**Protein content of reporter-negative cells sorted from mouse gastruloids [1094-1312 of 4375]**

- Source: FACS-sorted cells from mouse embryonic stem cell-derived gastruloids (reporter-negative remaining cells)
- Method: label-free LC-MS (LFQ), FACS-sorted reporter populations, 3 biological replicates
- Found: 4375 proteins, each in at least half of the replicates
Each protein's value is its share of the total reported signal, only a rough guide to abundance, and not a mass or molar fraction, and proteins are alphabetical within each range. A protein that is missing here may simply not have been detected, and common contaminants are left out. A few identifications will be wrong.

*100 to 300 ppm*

- Aacs
- Acp1
- Adnp
- Adrm1
- Afdn
- Arpc3
- Aspscr1
- Atp6v1e1
- Atp6v1h
- Atrx
- Bcap31
- Bms1
- Bysl
- Cbr1
- Cdc23
- Cdc73
- Cdk11b
- Celf1
- Ciapin1
- Clta
- Cox5a
- Ctnnd1
- Cul3
- Cul5
- Cyc1
- Cyrib
- Dad1
- Dctn1
- Ddx24
- Ddx52
- Ddx54
- Dhx29
- Dnajc13
- Dnm2
- Dync1i2
- Echs1
- Ehd1
- Emd
- Erp29
- Erp44
- Faf1
- Flnc
- Gatad2a
- Gfm1
- Gnl2
- Grhpr
- Gstm2
- Gtf2e1
- Hnrnpdl
- Hp1bp3
- Ik
- Krt8
- L1td1
- Lman2
- Lss
- Macroh2a1
- Maoa
- Mcmbp
- Mms19
- Mtatp8
- Mvd
- Myl12b/Myl9
- Ndufs2
- Nhp2
- Nipsnap1
- Nnt
- Nol11
- Nop9
- Nucks1
- Nudt5
- Nup210
- Nup50
- Ogt
- Oxct1
- Pafah1b2
- Pds5b
- Pfdn5
- Pfdn6
- Pgm3
- Pmpca
- Pnpt1
- Poldip3
- Polr1a
- Polr1c
- Por
- Ppan
- Ppih
- Ppil1
- Ppp5c
- Prdx3
- Prim2
- Prkar2a
- Psme1
- Psme2
- Ptcd3
- Pwp1
- Pwp2
- Pym1
- Rab1b
- Rbm10
- Rbm12
- Rbm12b2/Rbm12b1
- Rbx1
- Rpl7l1
- Rrp1b
- Rtn1
- Rtn3
- Sbds
- Scfd1
- Sec24c
- Slc16a1
- Smarcd1
- Soat1
- Spag7
- Srrm1
- Srsf5
- Sub1
- Sucla2
- Tbl1x
- Tfg
- Timeless
- Timm13
- Tsn
- Txlna
- Ube2m
- Ube3a
- Ube4b
- Ubfd1
- Ubqln2
- Ubr5
- Uqcrb
- Uso1
- Usp39
- Utp14a
- Utp15
- Utp6
- Wdr5
- Xab2
- Xpot
- Xrcc5
- Xrcc6
- Ybx3
- Yme1l1
- Zc3h15
- Zpr1
- Zyx

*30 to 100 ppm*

- Akap8
- Ap3b1
- Arhgap1
- Arhgef2
- Arid3b
- Basp1
- Capza1
- Cdc16
- Chmp4b
- Cope
- Cops6
- Copz1
- Cpsf2
- Crk
- Dhx30
- Dhx8
- Eif2b1
- Epb41l2
- Exosc10
- Galk1
- Gng5
- Gtf2e2
- Hdac2
- Hmbs
- Iars2
- Ints1
- Lig3
- Map1s
- Me2
- Metap2
- Mocs3
- Morf4l1
- Ncaph
- Nckap1
- Ndufs3
- Nip7
- Noc3l
- Nol10
- Nol6
- Nomo1
- Nup188
- Pcm1
- Pepd
- Pgrmc2
- Picalm
- Pin1
- Pola1
- Pop1
- Pum1
- Rfc1
- Rnmt
- Scd2/Scd3
- Senp3
- Slc25a11
- Snx1
- Srsf9
- Surf6
- Tbrg4
- Tfam
- Thoc2
- Tial1
- Tp53bp1
- Trip13
- Trnt1
- Trrap
- Tyms
- Urb1
- Vat1
- Vps29
- Vps4b
- Ykt6
- Ythdf2
- Zfr